Homo sapiens Protein disulfide isomerase CRELD1 (CRELD1) (entries 1 to 207 of 415)

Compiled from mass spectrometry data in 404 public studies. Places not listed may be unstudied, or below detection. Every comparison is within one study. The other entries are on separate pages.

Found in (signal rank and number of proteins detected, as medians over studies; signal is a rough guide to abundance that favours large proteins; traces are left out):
iPSC-derived cardioids [rank 640 of 4600 (1 study)]
induced hepatocytes [rank 890 of 5900 (1 study)]
retinal pigment epithelium [rank 1000 of 7100 (1 study)]
thoracic aorta [rank 1000 of 6800 (1 study)]
mammary xenograft tumor (Homo sapiens with Mus musculus) [rank 1200 of 8100 (1 study)]
SK-N-BE(2) cells [rank 1200 of 7600 (1 study)]
DKFZ-BT66 cells [rank 1100 of 5700 (1 study)]
THP-1 macrophages (Homo sapiens with Vaccinia virus) [rank 1300 of 7200 (1 study)]
DKFZ-BT40 cells [rank 1200 of 5600 (1 study)]
astrocytes (Homo sapiens with Human immunodeficiency virus 1 with Severe acute respiratory syndrome coronavirus 2) [rank 1300 of 5600 (1 study)]
bone marrow plasma cells [rank 930 of 2800 (1 study)]
white matter [rank 1500 of 6900 (1 study)]
astrocytes (Homo sapiens with Severe acute respiratory syndrome coronavirus 2) [rank 1400 of 5600 (1 study)]
midbrain organoids [rank 1500 of 6300 (1 study)]
heart [rank 1100 of 3100 (2 studies, 790 to 1500)]
retina [rank 1400 of 4100 (2 studies, 840 to 1900)]
pancreatic duct-like organoids [rank 1500 of 5200 (2 studies, 920 to 2200)]
valve interstitial cells [rank 1900 of 7600 (1 study)]
astrocytes [rank 1600 of 5600 (1 study)]
cerebrospinal fluid [rank 780 of 1200 (5 studies, 540 to 920)]
interventricular septum [rank 1600 of 5400 (1 study)]
22Rv1 cells [rank 1700 of 5800 (4 studies, 1400 to 4800)]
Purkinje cells [rank 1400 of 3400 (1 study)]
stem cell-derived cardiomyocyte aggregates [rank 1500 of 4000 (1 study)]
synovial membrane [rank 2000 of 7000 (1 study)]
right atrial appendage [rank 1500 of 3900 (1 study)]
pericytes (Homo sapiens with Severe acute respiratory syndrome coronavirus 2) [rank 1900 of 6500 (1 study)]
placenta barrier model [rank 2000 of 7000 (1 study)]
proximal tubular epithelial cells [rank 1900 of 6400 (1 study)]
urine [rank 1200 of 2300 (2 studies, 960 to 1400)]
iPSC-derived neural cells [rank 2200 of 8300 (1 study)]
ARPE-19 cells [rank 2200 of 8300 (1 study)]
monocyte-derived macrophages [rank 1900 of 5800 (3 studies, 1600 to 2600)]
pericytes (Homo sapiens with Human immunodeficiency virus 1 with Severe acute respiratory syndrome coronavirus 2) [rank 2000 of 6500 (1 study)]
QH cells [rank 1500 of 3500 (1 study)]
amniotic fluid [rank 1100 of 1800 (1 study)]
right atrium [rank 1900 of 5200 (2 studies, 1700 to 2000)]
HFFF-TERT fibroblasts (Homo sapiens with Human betaherpesvirus 5) [rank 2200 of 7000 (2 studies, 1800 to 2600)]
left atrium [rank 1900 of 5300 (1 study)]
myocardium [rank 2000 of 6000 (1 study)]
iPSC-derived neurons [rank 2100 of 6600 (3 studies, 2000 to 4700)]
platelets [rank 1600 of 3500 (2 studies, 1400 to 1700)]
cytotrophoblast progenitor cells [rank 1400 of 2900 (1 study)]
iPSC-derived neuronal cells [rank 2300 of 7600 (1 study)]
bile duct [rank 1900 of 4600 (1 study)]
iPSC-derived cardiomyocytes [rank 2200 of 6100 (4 studies, 1400 to 3200)]
femoral artery [rank 1700 of 3600 (1 study)]
subcutaneous adipose tissue [rank 1900 of 4800 (2 studies, 1200 to 2700)]
dermal fibroblasts [rank 2100 of 5800 (4 studies, 930 to 3100)]
stem cell-derived islets [rank 1900 of 4700 (1 study)]
blood outgrowth endothelial cells [rank 2600 of 8300 (1 study)]
granulosa cells [rank 1800 of 4000 (4 studies, 1800 to 2100)]
NBL-S cells [rank 1800 of 3900 (1 study)]
blood platelets [rank 1800 of 3700 (2 studies, 1700 to 1800)]
induced neurons [rank 2400 of 7000 (4 studies, 1600 to 3200)]
liver endothelial cells [rank 2700 of 8400 (1 study)]
synovial fibroblasts [rank 1900 of 4100 (2 studies, 1200 to 2500)]
cardiac microtissue [rank 1700 of 3300 (1 study)]
frontal cortex [rank 1900 of 4100 (1 study)]
cardiac endothelial cells [rank 2700 of 8400 (1 study)]
articular chondrocytes [rank 2500 of 7200 (1 study)]
WI-38 cells [rank 1500 of 2500 (1 study)]
myotubes [rank 1800 of 3700 (2 studies, 1700 to 2000)]
amnion [rank 1400 of 2100 (1 study)]
Tig120 fibroblasts [rank 1800 of 3500 (1 study)]
lentoid bodies [rank 2800 of 8700 (1 study)]
left ventricle [rank 2200 of 5000 (5 studies, 1900 to 2600)]
bronchoalveolar lavage fluid [rank 1800 of 3300 (2 studies, 1100 to 2400)]
U-87 MG cells [rank 1600 of 2500 (1 study)]
pericytes [rank 2600 of 6500 (1 study)]
pleura [rank 2400 of 5500 (1 study)]
endothelial colony forming cells [rank 3000 of 8300 (1 study)]
skin fibroblasts [rank 2700 of 6800 (2 studies, 2500 to 2900)]
iPSC-derived retinal pigment epithelium [rank 2800 of 7600 (1 study)]
diffuse intrinsic pontine glioma cells [rank 2000 of 3800 (1 study)]
N/TERT-1 keratinocytes [rank 2700 of 6900 (1 study)]
cancer cell lines [rank 2800 of 7300 (1 study)]
RC-K8 cells [rank 3000 of 7800 (1 study)]
pancreatic islets [rank 2800 of 6900 (1 study)]
MCF7 and T47D cells [rank 2900 of 7400 (1 study)]
RMG-1 cells [rank 1700 of 2500 (1 study)]
iPSC-derived astrocytes [rank 2800 of 6800 (4 studies, 1800 to 4100)]
cardiac organoids [rank 2500 of 5200 (2 studies, 2300 to 2700)]
MRC-5 cells (Homo sapiens with Simian adenovirus Y25 with Severe acute respiratory syndrome coronavirus 2) [rank 2700 of 5900 (1 study)]
left ventricle myocardium [rank 1800 of 2700 (1 study)]
mesangial cells [rank 2900 of 6800 (1 study)]
MRC-5 cells [rank 2700 of 5900 (1 study)]
pancreatic tumor [rank 3200 of 8200 (2 studies, 2100 to 4400)]
kidney tubular epithelial cells [rank 3400 of 9200 (1 study)]
sperm [rank 2500 of 5000 (3 studies, 2500 to 2600)]
ovarian tumor [rank 3100 of 7700 (2 studies, 2600 to 3700)]
coronary artery smooth muscle cells [rank 2200 of 3800 (1 study)]
HepG2 cells [rank 3200 of 7800 (11 studies, middle half 2400 to 4600)]
aortic endothelial cells [rank 3400 of 8600 (1 study)]
THP-1 macrophages [rank 2700 of 5500 (5 studies, 1400 to 3500)]
iPSC-derived midbrain dopaminergic neurons [rank 3000 of 6800 (2 studies, 2700 to 3400)]
lung adenocarcinoma cells [rank 3100 of 7100 (2 studies, 2900 to 3300)]
hESC-derived organoids [rank 3200 of 7200 (1 study)]
fibroblasts (Homo sapiens with Human betaherpesvirus 5) [rank 3100 of 6900 (1 study)]
lung endothelial cells [rank 3500 of 8500 (1 study)]
trophectoderm stem cells [rank 2100 of 3000 (1 study)]
colorectal tumor [rank 3500 of 8000 (2 studies, 2500 to 4500)]
U2OS cells [rank 3400 of 7500 (6 studies, 2400 to 5500)]
carotid atherosclerotic plaque [rank 2600 of 4400 (1 study)]
craniopharyngioma [rank 2400 of 3600 (1 study)]
kidney organoids [rank 2600 of 4200 (1 study)]
SUM159PT cells [rank 3000 of 5600 (1 study)]
bone marrow mesenchymal stromal cells [rank 2800 of 4800 (2 studies, 2600 to 2900)]
Kasumi-1 cells [rank 2700 of 4500 (1 study)]
prefrontal cortex [rank 3700 of 8500 (1 study)]
embryoid bodies [rank 3400 of 7200 (1 study)]
entorhinal cortex [rank 2800 of 4800 (1 study)]
HUVEC [rank 3700 of 8500 (3 studies, 3200 to 5600)]
pancreatic cancer cell lines [rank 2400 of 3500 (1 study)]
ovarian carcinoma [rank 2700 of 4400 (1 study)]
HT-1080 cells [rank 3700 of 8200 (1 study)]
MD55A3 cells [rank 3600 of 7700 (1 study)]
nasal mucosa [rank 2600 of 4000 (1 study)]
kidney endothelial cells [rank 3800 of 8500 (1 study)]
OVCAR-8 cells [rank 3300 of 6300 (2 studies, 3000 to 3500)]
iPSC-derived myoblasts [rank 3100 of 5700 (1 study)]
hepatocyte spheroids [rank 2500 of 3700 (1 study)]
SNU-C5 cells (Homo sapiens with Escherichia coli) [rank 3900 of 9100 (1 study)]
coronary artery endothelial cells [rank 2900 of 4800 (1 study)]
1321N1 cells [rank 4300 of 11000 (1 study)]
SNU-C5 cells [rank 3700 of 8000 (1 study)]
head and neck squamous cell carcinoma tumor [rank 4000 of 9200 (1 study)]
SK-MEL-28 cells [rank 4300 of 11000 (1 study)]
NB1 cells [rank 3800 of 8300 (2 studies, 2200 to 5500)]
cerebral cortex [rank 3100 of 5600 (3 studies, 2500 to 3300)]
urinary bladder [rank 2800 of 4600 (1 study)]
temporal cortex [rank 2900 of 4800 (2 studies, 2900 to 3000)]
PC-3 cells [rank 3500 of 6900 (3 studies, 2500 to 4400)]
SH-SY5Y cells [rank 3800 of 8000 (8 studies, middle half 3200 to 4800)]
cortical organoids [rank 3000 of 4900 (1 study)]
HPAC cells [rank 3300 of 6100 (1 study)]
iPSC-derived macrophages [rank 3400 of 6400 (2 studies, 2300 to 4600)]
LNCaP cells [rank 3400 of 6400 (4 studies, 2100 to 4400)]
iPSC-derived astrocytes (Homo sapiens with JC polyomavirus) [rank 3700 of 7600 (1 study)]
hippocampus [rank 3000 of 4800 (3 studies, 2400 to 3700)]
low-grade serous ovarian carcinoma cell lines [rank 3200 of 5500 (1 study)]
AML cells [rank 3400 of 6000 (1 study)]
kidney tubulointerstitium [rank 3600 of 6800 (1 study)]
thyroid gland [rank 2700 of 4000 (1 study)]
pancreatic stellate cells [rank 2800 of 4200 (1 study)]
glioblastoma [rank 4000 of 8300 (2 studies, 3800 to 4200)]
brain endothelial cells [rank 4100 of 8500 (1 study)]
Merkel cell carcinoma xenograft tumor (Homo sapiens with Mus musculus) [rank 4600 of 11000 (1 study)]
liver [rank 3100 of 4900 (11 studies, middle half 2600 to 3500)]
mesenchymal stem cells [rank 3500 of 6300 (3 studies, 2200 to 5000)]
foreskin fibroblasts [rank 3800 of 7200 (1 study)]
tumor [rank 3500 of 6200 (1 study)]
lung tumor [rank 3500 of 5900 (2 studies, 2700 to 4200)]
fibroblasts (Homo sapiens with human cytomegalovirus) [rank 3700 of 6600 (1 study)]
perirhinal cortex [rank 3200 of 4900 (1 study)]
metastatic pancreatic ductal adenocarcinoma tumor [rank 3800 of 7000 (1 study)]
primary hepatocytes [rank 3300 of 5400 (2 studies, 3300 to 3400)]
neural stem cells [rank 4200 of 8400 (2 studies, 2900 to 5500)]
AGS cells [rank 3300 of 5200 (2 studies, 3200 to 3400)]
intestinal organoid monolayers (Homo sapiens with microbial community) [rank 3700 of 6300 (1 study)]
MDA-MB-231-LM2 cells [rank 3500 of 5600 (1 study)]
BT-20 cells [rank 4200 of 8100 (1 study)]
DAOY cells [rank 3900 of 7000 (1 study)]
SK-N-SH cells (Homo sapiens with Severe acute respiratory syndrome coronavirus 2) [rank 3100 of 4600 (1 study)]
Caco-2 cells [rank 3400 of 5200 (1 study)]
lung [rank 4400 of 8800 (3 studies, 2800 to 4900)]
HEK293T cells [rank 4100 of 7700 (2 studies, 3900 to 4200)]
LNCaP AI cells [rank 3900 of 6700 (1 study)]
cultured adipocytes [rank 3600 of 6000 (1 study)]
T47D cells [rank 3700 of 6200 (2 studies, 3100 to 4300)]
CD4+ T cells [rank 4100 of 7700 (1 study)]
HFFF-TERT fibroblasts (Homo sapiens with human cytomegalovirus) [rank 4100 of 7300 (1 study)]
1BR3-hTERT cells [rank 4100 of 7400 (1 study)]
iPSC-derived midbrain progenitor cells [rank 3900 of 6700 (1 study)]
dermal microvascular endothelial cells [rank 3900 of 6500 (1 study)]
iPSC-derived cardiac cells [rank 4000 of 6800 (1 study)]
iPSC-derived microglia [rank 3900 of 6500 (1 study)]
Calu-3 cells (Homo sapiens with Severe acute respiratory syndrome coronavirus 2) [rank 4200 of 7500 (2 studies, 4000 to 4400)]
VL-17A cells [rank 3800 of 6100 (1 study)]
mobilized peripheral blood CD34+ cells [rank 4500 of 8300 (1 study)]
NCI-H929 cells [rank 4600 of 8500 (1 study)]
jejunal enteroids [rank 4000 of 6700 (1 study)]
A673 cells [rank 3800 of 5900 (2 studies, 3500 to 4200)]
anterior lens capsule [rank 3700 of 5500 (1 study)]
fibroblasts [rank 4200 of 7000 (4 studies, 2200 to 5000)]
iPSC-derived dopaminergic neurons [rank 4600 of 8800 (1 study)]
peripheral blood AML blasts [rank 3700 of 5500 (1 study)]
breast tumor [rank 4100 of 6700 (1 study)]
jejunal enterocytes [rank 3900 of 6200 (1 study)]
umbilical vein endothelial cells [rank 4000 of 6500 (1 study)]
skin [rank 3700 of 5400 (1 study)]
pancreatic neuroendocrine neoplasm [rank 4200 of 7000 (1 study)]
hTERT RPE-1 cells [rank 4200 of 7100 (1 study)]
skin tumor [rank 4000 of 6500 (1 study)]
prostate cancer cells [rank 4900 of 9600 (1 study)]
embryonic stem cells [rank 4600 of 8400 (2 studies, 3900 to 5300)]
esophagus [rank 3900 of 6000 (1 study)]
K562 cells [rank 4600 of 8200 (2 studies, 4300 to 4900)]
renal proximal tubular epithelial cells [rank 4400 of 7500 (1 study)]
pancreas [rank 4000 of 6200 (1 study)]
TT cells [rank 4600 of 8100 (1 study)]
JJN-3 cells [rank 4700 of 8400 (1 study)]
cerebral organoids [rank 4300 of 7200 (4 studies, 2300 to 4700)]
Ishikawa cells [rank 4200 of 6800 (1 study)]
A549-hACE2 cells [rank 4200 of 6700 (1 study)]
prostate cancer organoids [rank 4300 of 7100 (1 study)]
hippocampal graft (Homo sapiens with Mus musculus) [rank 4500 of 7600 (1 study)]